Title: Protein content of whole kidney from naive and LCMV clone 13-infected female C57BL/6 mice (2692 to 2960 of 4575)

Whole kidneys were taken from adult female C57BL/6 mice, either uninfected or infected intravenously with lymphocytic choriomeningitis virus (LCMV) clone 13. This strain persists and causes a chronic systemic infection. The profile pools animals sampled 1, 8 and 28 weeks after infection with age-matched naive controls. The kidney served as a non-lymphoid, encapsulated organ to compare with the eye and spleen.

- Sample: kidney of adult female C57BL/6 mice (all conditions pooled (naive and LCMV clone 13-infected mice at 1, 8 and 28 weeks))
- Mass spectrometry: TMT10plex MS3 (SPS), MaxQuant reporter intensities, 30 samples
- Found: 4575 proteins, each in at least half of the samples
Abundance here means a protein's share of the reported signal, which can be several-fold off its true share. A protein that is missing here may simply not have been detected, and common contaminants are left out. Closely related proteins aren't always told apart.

Czib: 17 ppm; Cnnm4: 17 ppm; Syap1: 17 ppm; Prrc2c: 17 ppm; Mrpl30: 17 ppm; Rabl6: 17 ppm; H2bu2/H2bc26/H2bc21: 17 ppm; Itsn1: 17 ppm.
Mrps31: 17 ppm; Ubxn1: 17 ppm; Rab4b: 17 ppm; Strn3: 17 ppm; Tbc1d1: 17 ppm; Rab9a: 17 ppm; Sec16a: 17 ppm; Mrpl4: 17 ppm.
F9: 17 ppm; Dkc1: 17 ppm; Clip2: 17 ppm; Hmbs: 17 ppm; Rnps1: 17 ppm; Anp32b: 17 ppm; Wdr5: 17 ppm; Ccdc90b: 17 ppm.
Hist1h2ap/Hist1h2ao/Hist1h2an/…: 17 ppm; Itih5: 17 ppm; Kif3b/Kif3c: 17 ppm; Znf207: 17 ppm; Plpp3: 17 ppm; Sntb1: 17 ppm; Swap70: 17 ppm; Gfer: 17 ppm.
Fetub: 17 ppm; Ttc36: 17 ppm; Slc13a2: 17 ppm; Ppp4r3a: 17 ppm; Usp19: 17 ppm; Vps26b: 17 ppm; Oard1: 17 ppm; Eef1e1: 17 ppm.
Apoc1: 17 ppm; Egfr: 17 ppm; Washc2: 17 ppm; Mcam: 17 ppm; Ptpn23: 17 ppm; F13a1: 17 ppm; Spcs2: 17 ppm; Abcb10: 17 ppm.
Stag1: 17 ppm; Rbpms: 17 ppm; Psme3: 17 ppm; Specc1l: 16 ppm; Lrrc8d: 16 ppm; Cnpy3: 16 ppm; Zc3h15: 16 ppm; Cadm4: 16 ppm.
Cnp: 16 ppm; Thbs1: 16 ppm; Snx18: 16 ppm; Msrb2: 16 ppm; Tbc1d10a: 16 ppm; C5: 16 ppm; Nudt16l1: 16 ppm; Brd2: 16 ppm.
Sf3b6: 16 ppm; Exoc3: 16 ppm; Dmd: 16 ppm; Ints1: 16 ppm; Ccdc25: 16 ppm; Tmem11: 16 ppm; Ubqln2: 16 ppm; F11r: 16 ppm.
Mrpl58: 16 ppm; Nck1: 16 ppm; Ig heavy chain V region 6.96 (P18528): 16 ppm; Wbp2: 16 ppm; Timm29: 16 ppm; Cast: 16 ppm; UPF0598 protein C8orf82 homolog (Q8VE95): 16 ppm; Numb: 16 ppm.
Wls: 16 ppm; Lman2l: 16 ppm; Slc19a3: 16 ppm; Trip6: 16 ppm; Arfgap1: 16 ppm; Vipas39: 16 ppm; Gnpat: 16 ppm; Dhrs3: 16 ppm.
Ndufaf3: 16 ppm; Stat5a/Stat5b: 16 ppm; RO60: 16 ppm; Emc2: 16 ppm; Ndufaf5: 16 ppm; Hnrnpdl: 16 ppm; Pctp: 16 ppm; Klc2: 16 ppm.
Uba5: 16 ppm; Rprd1b: 16 ppm; Hdhd5: 16 ppm; Abr: 16 ppm; Micu1: 16 ppm; Slc25a17: 16 ppm; Ppm1f: 16 ppm; Prxl2b: 16 ppm.
Atg3: 16 ppm; Fam136a: 16 ppm; Prcp: 16 ppm; Tbcel: 16 ppm; Glb1l2: 16 ppm; Seh1l: 16 ppm; Coq7: 15 ppm; Wfs1: 15 ppm.
Hspa12b: 15 ppm; Usp39: 15 ppm; Abhd12: 15 ppm; Exoc6: 15 ppm; Fn3k: 15 ppm; Mrps16: 15 ppm; Commd6: 15 ppm; Lama4: 15 ppm.
Pkd2: 15 ppm; Fyco1: 15 ppm; Ppp2r5e: 15 ppm; Hccs: 15 ppm; Fkbp9: 15 ppm; Gmpr2: 15 ppm; Mospd2: 15 ppm; Ing4: 15 ppm.
Csnk2a2: 15 ppm; Tanc1: 15 ppm; Wdr91: 15 ppm; S100a1: 15 ppm; Trmu: 15 ppm; Aars2: 15 ppm; Nars2: 15 ppm; Rnf14: 15 ppm.
Dpp9: 15 ppm; Unc45a: 15 ppm; Ncstn: 15 ppm; Plcd1: 15 ppm; Gopc: 15 ppm; Magoh/Magohb: 15 ppm; Dcaf8: 15 ppm; Deptor: 15 ppm.
Arhgap29: 15 ppm; Lonp2: 15 ppm; Dpm1: 15 ppm; Brox: 15 ppm; Bag5: 15 ppm; Rab3ip: 15 ppm; Efemp1: 15 ppm; Lims2: 15 ppm.
Selenof: 15 ppm; Ctps1: 15 ppm; Nlrx1: 15 ppm; Prpf4: 15 ppm; Cad: 15 ppm; Necap2: 15 ppm; Dynlt1: 15 ppm; Marchf5: 15 ppm.
Pitpnc1: 14 ppm; Atp6v0c: 14 ppm; mt-Nd2: 14 ppm; Tmtc3: 14 ppm; Armc1: 14 ppm; Ppp1r2: 14 ppm; Arhgap24: 14 ppm; Septin5: 14 ppm.
Slc25a24: 14 ppm; Ate1: 14 ppm; Sars2: 14 ppm; Babam2: 14 ppm; Src: 14 ppm; Spon1: 14 ppm; Pde1a: 14 ppm; Inpp5f: 14 ppm.
Ptpn13: 14 ppm; Plcb3: 14 ppm; Sms: 14 ppm; Luzp1: 14 ppm; Nemf: 14 ppm; Lrrc57: 14 ppm; Ppox: 14 ppm; Rab24: 14 ppm.
Rraga/Rragb: 14 ppm; Nup54: 14 ppm; Stom: 14 ppm; Lyar: 14 ppm; Rabggtb: 14 ppm; Cops7a: 14 ppm; Rab34: 14 ppm; Dars2: 14 ppm.
Sirt5: 14 ppm; Ptprc: 14 ppm; Tacstd2: 14 ppm; Fcgrt: 14 ppm; Snca: 14 ppm; Aebp1: 14 ppm; Rhoc: 14 ppm; Prpf3: 14 ppm.
Tmem106b: 14 ppm; Cnrip1: 14 ppm; Synj2bp: 14 ppm; Snap29: 14 ppm; Nenf: 14 ppm; Pgrmc2: 14 ppm; Nup160: 14 ppm; Synpo: 14 ppm.
Nup85: 14 ppm; Ptbp3: 14 ppm; Ears2: 14 ppm; Plcb1: 14 ppm; Cab39l: 14 ppm; Uncharacterized protein C11orf98 homolog (Q9D937): 14 ppm; Hip1: 14 ppm; Wbp11: 14 ppm.
Slc1a1: 14 ppm; Mipep: 14 ppm; Ccny: 14 ppm; Dmac2l: 14 ppm; Ubap2l: 14 ppm; Sh3bgrl3: 14 ppm; Dctn5: 13 ppm; Plscr1: 13 ppm.
Pxk: 13 ppm; Ig alpha chain C region (P01878): 13 ppm; Klkb1: 13 ppm; Trappc12: 13 ppm; Mrpl21: 13 ppm; Trappc2l: 13 ppm; Pllp: 13 ppm; Mrpl24: 13 ppm.
Scrib: 13 ppm; Sirt3: 13 ppm; Vcam1: 13 ppm; Ube4a: 13 ppm; Lpl: 13 ppm; Pik3r4: 13 ppm; Golga2: 13 ppm; Vps13a: 13 ppm.
Mrpl23: 13 ppm; Chmp4b: 13 ppm; Plcg2: 13 ppm; Pfdn2: 13 ppm; Inppl1: 13 ppm; Dnaja4: 13 ppm; Smarcb1: 13 ppm; Edc4: 13 ppm.
Pdpr: 13 ppm; Tspan9: 13 ppm; Sart1: 13 ppm; Cetn2/Cetn1: 13 ppm; Neu1: 13 ppm; Tbl2: 13 ppm; Gmppa: 13 ppm; Nes: 13 ppm.
Tes: 13 ppm; Eipr1: 13 ppm; Mrpl22: 13 ppm; Rab5b: 13 ppm; Scd1: 13 ppm; Rgn: 13 ppm; Itprid2: 13 ppm; Slc6a13: 13 ppm.
Nmral1: 13 ppm; Nrp1: 13 ppm; Nbeal2: 13 ppm; Arhgef16: 13 ppm; Casr: 13 ppm.